Title: DEF8 Differentially expressed in FDCP 8 homolog, Homo sapiens [Q6ZN54]

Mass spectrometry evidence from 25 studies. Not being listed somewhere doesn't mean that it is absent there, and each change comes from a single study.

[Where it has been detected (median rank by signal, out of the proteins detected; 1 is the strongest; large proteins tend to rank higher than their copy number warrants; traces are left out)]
• MDA-MB-231 cells | rank 3900 of 6400 (1 study)
• NCI-H660 cells | rank 5900 of 9500 (1 study)
• HEK293 cells | rank 5700 of 8400 (2 studies, 5600 to 5800)
• HT-1080 cells | rank 5900 of 8900 (1 study)
• prefrontal cortex | rank 5900 of 8500 (1 study)
• iPSC-derived macrophages | rank 6300 of 9100 (1 study)
• HCT116 cells | rank 7500 of 11000 (1 study)

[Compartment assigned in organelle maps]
• cytosol, including cytoskeleton | HCC827 cells, MCF7 cells, NCI-H322 cells

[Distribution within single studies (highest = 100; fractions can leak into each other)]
• 380 cells 100, ALL-SIL cells 98, PEER cells 97, TALL-104 cells 89, down to COG-LL-319h cells 10

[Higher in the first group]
• Torin plus ATR inhibitor vs Torin alone [cultured human cells (FamC set)]: 1.5-fold (n=4)
• Torin plus ATR inhibitor vs Torin alone [cultured human cells (FamB set)]: 1.6-fold (n=4)
• gefitinib-resistant HCC827/GR vs parental HCC827 [human HCC827 lung adenocarcinoma cells]: 2.9-fold (n=3)
• CB093 (24 h) vs DMSO [human HCT-116 colon cancer cells]: 1.6-fold (n=4)
• elesclomol with CuCl2 vs vehicle (DMSO) [human HT-1080 fibrosarcoma cells]: 1.3-fold (n=3)
• day 7 of neuronal induction vs undifferentiated iPSCs [human iPSC-derived cells carrying doxycycline-inducible NGN2, cultured feeder-free]: 2-fold (n=3)
• day 14 of neuronal induction vs undifferentiated iPSCs [human iPSC-derived cells carrying doxycycline-inducible NGN2, cultured feeder-free]: 2.8-fold (n=3)
• day 7 of neuronal differentiation vs undifferentiated iPSCs [human KOLF2.1J iPSCs differentiated into neurons in culture]: 2-fold (n=5)
• day 10 of neuronal differentiation vs undifferentiated iPSCs [human KOLF2.1J iPSCs differentiated into neurons in culture]: 2.6-fold (n=5)
• day 21 of neuronal differentiation vs undifferentiated iPSCs [human KOLF2.1J iPSCs differentiated into neurons in culture]: 3.3-fold (n=5)
• day 28 of neuronal differentiation vs undifferentiated iPSCs [human KOLF2.1J iPSCs differentiated into neurons in culture]: 3.3-fold (n=5)
• day 7 of differentiation vs day 0 iPSCs [human Ff-I01 iPSCs differentiated into hepatocyte-like cells in 2D culture]: 1.8-fold (n=3)
• day 9 of differentiation vs day 0 iPSCs [human Ff-I01 iPSCs differentiated into hepatocyte-like cells in 2D culture]: 1.7-fold (n=3)
• day 13 of differentiation vs day 0 iPSCs [human Ff-I01 iPSCs differentiated into hepatocyte-like cells in 2D culture]: 1.5-fold (n=3)
• erdafitinib-resistant vs parental [human JMSU1 bladder cancer cells]: 1.9-fold (n=3)
• MYLIP knockdown vs non-targeting control [lysosomes isolated by Lyso-IP from human K562 CRISPRi cells (total lysosomal extract)]: 1.4-fold (n=3)
• 100 nM carfilzomib (4 h) vs DMSO [human OPM2 multiple myeloma cells]: 1.4-fold (n=3)
• 3 nM carfilzomib (16 h) vs DMSO [human OPM2 multiple myeloma cells]: 1.5-fold (n=3)

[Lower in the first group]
• day 3 of neuronal differentiation vs undifferentiated iPSCs [human KOLF2.1J iPSCs differentiated into neurons in culture]: 1.7-fold (n=5)
• ATP6V1E1 knockdown vs non-targeting control [lysosomes isolated by Lyso-IP from human K562 CRISPRi cells (total lysosomal extract)]: 1.9-fold (n=3)
• DOT1L inhibitor plus EZH2 inhibitor vs DMSO [human OCI-Ly18 diffuse large B cell lymphoma cells]: 1.9-fold (n=4)
• temozolomide for 6 days vs untreated [human U251 glioblastoma cells under continuous temozolomide treatment]: quantified only in Day 0 (n=5)

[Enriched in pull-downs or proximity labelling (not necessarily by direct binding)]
• PLK1-3HA pull-down vs control pull-down [anti-HA pull-downs from human cultured cells arrested in mitosis with nocodazole and treated with BI-2536]: 4.8-fold (n=6)
• TurboID-TMEM192 vs cytosolic TurboID-NES, both after starvation and replenishment [streptavidin pull-downs of biotinylated proteins from human Flp-In T-REx 293 cells expressing TurboID fusions]: quantified only in TMEM192 replenished (n=3)
• PSMA4-BirA* pull-down vs BirA* alone [streptavidin pull-downs from human HEK293T (Flp-In T-REx 293) cells with tetracycline-induced expression of the biotin ligase BirA*, grown with biotin]: 16-fold (n=4)

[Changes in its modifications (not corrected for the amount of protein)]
• S501 phosphorylation (Q6ZN54): 10% serum (10 min) vs untreated [human ML-1 cells]: 1.8-fold higher (n=4)